Title: Glycine max LOC100806082, serine--tRNA ligase

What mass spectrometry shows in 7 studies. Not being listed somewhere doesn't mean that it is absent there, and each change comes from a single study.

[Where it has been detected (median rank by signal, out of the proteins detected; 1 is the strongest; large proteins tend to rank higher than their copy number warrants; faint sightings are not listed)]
* root: rank 300 of 5500 (1 study)
* radicle: rank 590 of 3100 (1 study)
* seed: rank 690 of 3500 (1 study)
* alternative protein food: rank 810 of 4300 (1 study)
* leaf: rank 1200 of 1900 (3 studies, 430 to 1300)